LMBRD1, Lysosomal cobalamin transport escort protein LMBD1, Homo sapiens [Q9NUN5]

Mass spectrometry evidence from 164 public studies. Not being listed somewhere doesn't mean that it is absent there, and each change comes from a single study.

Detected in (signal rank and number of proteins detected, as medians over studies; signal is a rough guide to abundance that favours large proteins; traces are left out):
- bronchoalveolar lavage fluid; #530 of 4600 (1 study)
- COR-L24 cells; #1100 of 8500 (1 study)
- microglia; #1600 of 7200 (1 study)
- retinal pigment epithelium; #1800 of 7100 (1 study)
- hepatocyte-like cells; #1400 of 3300 (1 study)
- monocyte-derived macrophages; #1900 of 5700 (3 studies, 1400 to 3900)
- iPSC-derived macrophages; #2400 of 6100 (2 studies, 1400 to 3300)
- lung microvascular endothelial cells; #2100 of 4600 (1 study)
- adipose tissue mast cells; #1800 of 3000 (1 study)
- 3D bone model; #1900 of 3300 (1 study)
- THP-1 macrophages; #2600 of 5500 (2 studies, 2600 to 2700)
- mesenchymal stem cells; #3000 of 6800 (1 study)
- OVCAR-8 cells; #2900 of 6000 (1 study)
- AML cells; #2900 of 6000 (1 study)
- iPSC-derived cardiomyocytes; #3500 of 8600 (2 studies, 1800 to 5200)
- cerebral organoids; #3300 of 7800 (1 study)
- sperm; #3400 of 6800 (2 studies, 3300 to 3500)
- pericytes (Homo sapiens with Severe acute respiratory syndrome coronavirus 2); #3400 of 6500 (1 study)
- Huh7 cells (Homo sapiens with Severe acute respiratory syndrome coronavirus 2); #3700 of 7600 (1 study)
- pericytes (Homo sapiens with Human immunodeficiency virus 1 with Severe acute respiratory syndrome coronavirus 2); #3400 of 6500 (1 study)
- Huh7 cells (Homo sapiens with MERS coronavirus); #3500 of 6900 (1 study)
- Huh7 cells; #3700 of 7400 (5 studies, 1900 to 5400)
- keratinocytes; #2700 of 4100 (2 studies, 2200 to 3300)
- articular chondrocytes; #3700 of 7200 (1 study)
- cultured adipocytes; #3300 of 6000 (1 study)
- induced hepatocytes; #3300 of 5900 (1 study)
- peripheral blood AML blasts; #3300 of 5500 (1 study)
- primary hepatocytes; #3200 of 5400 (2 studies, 2400 to 4100)
- skin-derived mast cells; #2800 of 4100 (1 study)
- iPSC-derived neurons; #3600 of 6600 (1 study)
- ovarian tumor; #4000 of 7700 (2 studies, 2600 to 5300)
- proximal tubular epithelial cells; #3600 of 6400 (1 study)
- liver; #3300 of 5200 (6 studies, 1800 to 4600)
- K562 cells; #3600 of 6200 (4 studies, 2700 to 4100)
- adrenal gland; #3700 of 6300 (1 study)
- PANC-1 cells; #4100 of 7600 (2 studies, 3400 to 4800)
- Calu-3 cells; #4100 of 7400 (1 study)
- organotypic epidermis; #3900 of 6700 (1 study)
- U251 cells; #3600 of 5700 (2 studies, 2300 to 5000)
- peripheral blood leukemia cells; #3600 of 5500 (1 study)
- RCC4 cells; #3800 of 6300 (1 study)
- MDA-MB-231 cells; #4700 of 9300 (2 studies, 3300 to 6100)
- SaOS-2 cells; #4100 of 7000 (1 study)
- THP-1 cells; #3800 of 6200 (2 studies, 3400 to 4300)
- pericytes; #4000 of 6500 (1 study)
- intestinal organoid monolayers (Homo sapiens with microbial community); #4000 of 6300 (1 study)
- dermal fibroblasts; #4100 of 6700 (2 studies, 2400 to 5800)
- Huh7 cells (Homo sapiens with SARS coronavirus); #4000 of 6500 (1 study)
- jejunal enterocytes; #4000 of 6200 (1 study)
- Calu-3 cells (Homo sapiens with Severe acute respiratory syndrome coronavirus 2); #4400 of 7400 (1 study)
- bronchial epithelial cells; #3800 of 5500 (1 study)
- HAP1 cells; #4600 of 8300 (2 studies, 4400 to 4900)
- NB1 cells; #4700 of 8300 (2 studies, 3400 to 5900)
- Caco-2 cells; #4400 of 7400 (1 study)
- HepG2 cells; #4000 of 6200 (3 studies, 3500 to 5300)
- placenta barrier model; #4300 of 7000 (1 study)
- patient-derived tumoroids; #4200 of 6600 (1 study)
- Caco-2 cells (Homo sapiens with Severe acute respiratory syndrome coronavirus 2); #4400 of 7400 (1 study)
- SU.86.86 cells; #4600 of 7900 (1 study)
- HEK293 cells; #4500 of 7500 (9 studies, middle half 1800 to 4500)
- jejunal mucosa; #4200 of 6400 (1 study)
- RKO cells; #4500 of 7300 (2 studies, 4000 to 5000)
- T-REx-293 cells; #5000 of 8900 (1 study)
- HT-1080 cells; #5100 of 8900 (1 study)
- H441 cells; #4800 of 7700 (2 studies, 4400 to 5100)
- cholangiocytes; #4700 of 7500 (1 study)
- 293T cells (Homo sapiens with Severe acute respiratory syndrome coronavirus 2); #4800 of 7600 (1 study)
- skin tumor; #4400 of 6500 (1 study)
- WM239A cells; #4600 of 7100 (1 study)
- 293T cells; #4800 of 7600 (1 study)
- H460 cells; #4500 of 6500 (1 study)
- MCF7 cells; #5100 of 8300 (1 study)
- induced pluripotent stem cells; #4800 of 7200 (4 studies, 4200 to 5600)
- foreskin fibroblasts; #4800 of 7200 (1 study)
- 22Rv1 cells; #4900 of 7300 (1 study)
- TT cells; #5100 of 8100 (1 study)
- Ewing sarcoma cells; #4900 of 7300 (1 study)
- ARPE-19 cells; #5300 of 8300 (1 study)
- KYSE-270 cells; #5300 of 8300 (1 study)
- fibroblasts; #5100 of 7600 (1 study)
- kidney tubular epithelial cells; #5600 of 9200 (1 study)
- GAMG cells; #5100 of 7400 (1 study)
- A549 cells; #5700 of 8900 (2 studies)
- SNU-C5 cells (Homo sapiens with Escherichia coli); #6000 of 9100 (1 study)
- NCI-H660 cells; #6300 of 9500 (1 study)
- lymphoma cell lines; #6200 of 9100 (1 study)
- head and neck squamous cell carcinoma tumor; #6400 of 9200 (1 study)

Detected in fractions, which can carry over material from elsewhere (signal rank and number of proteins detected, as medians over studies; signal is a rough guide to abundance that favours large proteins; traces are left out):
- A549 cells, late endosomes (Homo sapiens with Influenza A virus); #470 of 7200 (1 study)
- NGP cells, plasma membrane; #530 of 5500 (1 study)
- MRC-5 cells, membranes; #400 of 2800 (1 study)
- NB-EBC1 cells, plasma membrane; #590 of 5000 (1 study)
- SK-N-AS cells, plasma membrane; #610 of 4400 (1 study)
- K562 cells, lysosomes; #630 of 3700 (1 study)
- OMM2.5 cells, extracellular vesicles; #420 of 1600 (1 study)
- myoblasts, membranes; #590 of 3000 (1 study)
- NBL-S cells, plasma membrane; #780 of 4800 (1 study)
- ARPE-19 cells, late endosomes; #560 of 2400 (1 study)
- HEK293T cells, extracellular vesicles; #690 of 2500 (1 study)
- SK-N-BE(2)-C cells, plasma membrane; #990 of 4900 (1 study)
- HEK293T cells, lysosomes; #780 of 2700 (1 study)
- P493-6 cells, membranes; #780 of 2700 (1 study)
- NLF cells, plasma membrane; #1000 of 4300 (1 study)
- neuroblastoma xenograft, plasma membrane; #1200 of 4400 (1 study)
- HCT116 cells, membranes; #1100 of 3800 (1 study)
- A549 cells, early endosomes (Homo sapiens with Influenza A virus); #1500 of 7400 (1 study)
- SH-SY5Y cells, plasma membrane; #1300 of 4600 (1 study)
- rhabdomyosarcoma cells, membranes; #1300 of 4500 (1 study)
- engineered vascular tissue, soluble extract; #2200 of 8100 (1 study)
- glioblastoma cells, mitochondria-associated membranes; #2200 of 7500 (1 study)

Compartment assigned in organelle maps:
- Golgi apparatus, including endosome and lysosome; HCC827 cells, MCF7 cells, NCI-H322 cells, U251 cells

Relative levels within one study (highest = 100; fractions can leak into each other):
- P30-OHKUBO cells 100, COG-LL-317 cells 97, COG-LL-355h cells 85, 380 cells 78, down to DND-41 cells 29
- COR-L24 cells 100, SU.86.86 cells 9, TT cells 7, KYSE-270 cells 5
- GIN31 cells membranes 100, GIN8 cells membranes 63, astrocytes membranes 36, GIN28 cells membranes 24
- fractions of MDA-MB-231 cells: small extracellular vesicles 100, large extracellular vesicles 46, blebbisomes 46, motile vesicles 29

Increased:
- 6 Gy irradiation (48 h) vs untreated, in PBRM1 knockout cells, in human 1BR3-hTERT immortalized fibroblasts: 1.7-fold (n=2)
- gemcitabine (20 nM, 24 h) vs untreated, in human A375 melanoma cells: 1.8-fold (n=3)
- term vs second trimester gestation, in extracellular vesicles isolated from human amniotic fluid: 3.2-fold (n=6)
- Torin plus ATR inhibitor vs Torin alone, in cultured human cells (FamC set): 1.5-fold (n=4)
- Torin plus ATR inhibitor vs Torin alone, in cultured human cells (FamB set): 1.7-fold (n=4)
- FBL knockdown vs scrambled control, 48 h, in cultured human cells: 1.6-fold (n=3)
- 14 days of differentiation (PBS) vs undifferentiated, in human neural stem cells differentiated in culture for 14 days vs human neural stem cells in culture: 2.5-fold (n=3)
- 5 µM FRB44 vs untreated, in patient-derived GNS166 glioma stem cells cultured as adherent neural stem cell cultures: 2-fold (n=4)
- gefitinib-resistant HCC827/GR vs parental HCC827, in human HCC827 lung adenocarcinoma cells: 2.5-fold (n=3)
- LYSET knockout vs wild type, in lysosomes purified from human HEK293T cells: 1.6-fold (n=3)
- 14 days on 2D polystyrene vs day 0, in CD34-positive hematopoietic stem cells from mobilized peripheral blood of healthy donors, expanded in vitro: 2.1-fold (n=4)
- simvastatin (25 µM, 48 h) vs vehicle control, in human HepG2 cells: quantified only in simvastatin (n=3, technical repeats)
- vaccinia virus infection (18 h) vs mock, in human HFFF-TERT fibroblasts, cell-surface glycoprotein enrichment: 3.6-fold (n=2)
- serum starvation (0.01% FBS, 1 day) vs complete medium, in proliferative early-passage human IMR90 lung fibroblasts: 1.7-fold (n=3)
- day 14 of neuronal induction vs undifferentiated iPSCs, in human iPSC-derived cells carrying doxycycline-inducible NGN2, cultured feeder-free: 2-fold (n=3)
- day 17 of differentiation vs day 0, in human induced pluripotent stem cells differentiated into keratinocytes in culture: 3.3-fold (n=5)
- day 7 of differentiation vs day 0 iPSCs, in human Ff-I01 iPSCs differentiated into hepatocyte-like cells in 2D culture: 2.2-fold (n=3)
- day 9 of differentiation vs day 0 iPSCs, in human Ff-I01 iPSCs differentiated into hepatocyte-like cells in 2D culture: 2.9-fold (n=3)
- day 11 of differentiation vs day 0 iPSCs, in human Ff-I01 iPSCs differentiated into hepatocyte-like cells in 2D culture: 3.4-fold (n=3)
- day 13 of differentiation vs day 0 iPSCs, in human Ff-I01 iPSCs differentiated into hepatocyte-like cells in 2D culture: 5.1-fold (n=3); this study has 2 more such comparisons
- heat shock (1 h recovery) vs mock shock, in NP-40-soluble proteins of human K562 cells: 1.4-fold (n=3)
- MYLIP knockdown vs non-targeting control, in lysosomes isolated by Lyso-IP from human K562 CRISPRi cells (total lysosomal extract): 1.6-fold (n=3)
- co-culture with neural progenitor cells vs spheroids alone, in human MCF-7 breast cancer cells FACS-sorted from 3D spheroids: 1.4-fold (n=4)
- long-term estrogen deprivation vs parental regular medium, in human MCF7 breast cancer cells: 3.5-fold (n=3)
- palbociclib (7 days) vs DMSO, in serum-containing medium, in human MDA-MB-231 breast cancer cells: 1.9-fold (n=2)
- palbociclib (7 days) vs DMSO, serum-free medium for the last 24 h, in human MDA-MB-231 breast cancer cells: 1.4-fold (n=3)
- 100 nM crenolanib vs DMSO control, in human MOLM-14 acute myeloid leukemia cells: 1.6-fold (n=3)
- crenolanib plus HPI-1 combination vs DMSO control, in human MOLM-14 acute myeloid leukemia cells: 1.6-fold (n=3)
- ALKAL2 with lorlatinib vs ALKAL2 alone, 24 h, in human NB1 neuroblastoma cells: 1.4-fold (n=2)
- DOT1L inhibitor plus EZH2 inhibitor vs DMSO, in human OCI-Ly18 diffuse large B cell lymphoma cells: 1.6-fold (n=4)
- DOT1L inhibitor plus EZH2 inhibitor vs DMSO, in human SU-DHL-6 diffuse large B cell lymphoma cells: 1.6-fold (n=4)
- 2% DMSO vs N2B27 medium without DMSO, in human naive pluripotent stem cells differentiated in 2D culture toward trophectoderm: 2.4-fold
- BAP1 overexpression vs control, in trophoblast organoids derived from human trophoblast stem cells: 2.2-fold (n=3)
- reconditioning with whole blood vs decellularized, in tissue-engineered human veins: 2.7-fold (n=15)

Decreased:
- 22Rv1 prostate cancer cells vs benign RWPE-1 cells, both in MEM, in human 22Rv1 prostate cancer cells vs human RWPE-1 benign prostate epithelial cells: 2-fold (n=3)
- EBV infection (7 days) vs uninfected, in primary B cells isolated from human peripheral blood and cultured: 1.8-fold (n=3)
- rosiglitazone vs solvent control, in adipocytes differentiated in culture from stromal vascular fraction cells of human subcutaneous adipose tissue: 1.7-fold (n=7)
- CRISTA (SMIM26) knockout vs scramble control, in mitochondria isolated from human HEK293T cells: 1.7-fold (n=4)
- HNF4A DNA-binding domain deletion vs wild type, at day 16, in immature hepatocytes (day 16 of differentiation) derived from human embryonic stem cells: 2.4-fold (n=4)
- PRMT6 knockout vs none, both in JMJD5 knockout cells, in human HepG2 cells: 1.9-fold (n=3)
- iPSC 201B7 vs parental dermal fibroblasts, in human induced pluripotent stem cells 201B7 vs human dermal fibroblasts HDF1388 in culture: 1.5-fold (n=3)
- day 60 vs day 5 of maturation, cTnC D65A mutant, in human iPSC-derived cardiomyocytes: 5-fold (n=3)
- HSV-1 (MOI 0.1, 5 days) vs mock infection, in human iPSC-derived (KOLF2.1J) neurons differentiated for 21 days: 3-fold (n=3)
- lymphocyte-rich hepatocellular carcinoma vs adjacent normal tissue, in formalin-fixed paraffin-embedded liver tissue from patients with hepatocellular carcinoma: 1.8-fold (n=13)
- MALAT1 knockdown vs negative control, in human LM3 hepatocellular carcinoma cells: 2.9-fold (n=3)
- large cell carcinoma vs adenocarcinoma, in early-stage non-small cell lung cancer tumours: 1.3-fold (n=22)
- CDS2 knockout vs control sgRNA, in human NCI-H2030 lung cancer cells: 1.7-fold (n=4)
- PC3 prostate cancer cells vs benign RWPE-1 cells, both in MEM, in human PC3 prostate cancer cells vs human RWPE-1 benign prostate epithelial cells: quantified only in RWPE-1 MEM (n=3)
- 12 h after enzymatic dissociation vs undissociated monolayer, in human induced pluripotent stem cell-derived retinal pigment epithelium monolayers: 1.5-fold (n=3)
- 48 h after enzymatic dissociation vs undissociated monolayer, in human induced pluripotent stem cell-derived retinal pigment epithelium monolayers: 2.1-fold (n=3)
- 10 µM TBBPS vs DMSO (4 days), in in vitro differentiated human SGBS adipocytes: 1.9-fold (n=4)
- 10 µM TCBPS vs DMSO (4 days), in in vitro differentiated human SGBS adipocytes: 1.7-fold (n=4)
- 10 µM TBBPS vs DMSO (8 days), in in vitro differentiated human SGBS adipocytes: 2.3-fold (n=4)
- 10 µM TCBPS vs DMSO (8 days), in in vitro differentiated human SGBS adipocytes: 2.2-fold (n=4)

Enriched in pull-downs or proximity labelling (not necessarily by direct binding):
- HA lysosome IP vs FLAG control IP, both DMSO-treated, in lysosome immunoprecipitates (LysoIP, HA-tagged) from patient-derived glioblastoma stem-like cells vs FLAG-tag control immunoprecipitates from patient-derived glioblastoma stem-like cells: quantified only in HA DMSO (n=4)
- HA lysosome IP vs FLAG control IP, both mepazine-treated, in lysosome immunoprecipitates (LysoIP, HA-tagged) from patient-derived glioblastoma stem-like cells vs FLAG-tag control immunoprecipitates from patient-derived glioblastoma stem-like cells: quantified only in HA mepazine (n=4)
- TMEM192-3xHA vs TMEM192-2xFLAG IP, in parental cells, in lysosome immunoprecipitations from human 293T cells expressing tagged TMEM192: quantified only in PAR HA LysoIP (n=4)
- TMEM192-3xHA vs TMEM192-2xFLAG IP, in TECPR2 mutant cells, in lysosome immunoprecipitations from human 293T cells expressing tagged TMEM192: quantified only in MUT HA LysoIP (n=4)
- YnPal probe vs palmitic acid control, in NeutrAvidin pull-downs of clicked lipid-probe-labelled proteins from human HEK293T cells: quantified only in YnPal wild type (n=2)
- with hydroxylamine vs without hydroxylamine, in acyl-biotin exchange pull-downs from human HEK293T cells: quantified only in with hydroxylamine (n=2)
- galectin-9 IP vs isotype IgG IP, in anti-galectin-9 immunoprecipitates from human monocyte-derived dendritic cells vs anti-IgG isotype control immunoprecipitates from human monocyte-derived dendritic cells: quantified only in Gal9 IP (n=3)
- 3D spheres enriched for cancer stem cells vs adherent 2D culture, in primary high-grade serous ovarian cancer cells derived from patient ascites and cultured ex vivo: 1.8-fold (n=10)

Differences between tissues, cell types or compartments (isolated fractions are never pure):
- late vs early endosomes, infected without amphotericin B, in Homo sapiens A549 cells: 4.6-fold higher (n=3)
- membrane/organelle fraction vs cytosol, resting cells, in Homo sapiens CD4+ T cells: 3.5-fold higher (n=3)
- MoVes vs small EVs, in extracellular vesicles from human MDA-MB-231 breast cancer cells: 3.3-fold lower (n=3)

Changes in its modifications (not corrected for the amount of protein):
- S528 and/or S531 phosphorylation (Q9NUN5): 10 µM ALGERNON (72 h) vs untreated, in human U251 glioblastoma cells: 2.5-fold lower (n=4)
- Y232 tyrosine phosphorylation (Q9NUN5): 3-IB-PP1 (15 min) vs DMSO, in human TMD8 B-cell lymphoma cells expressing analog-sensitive CSK-T266G: 3.8-fold higher (n=2)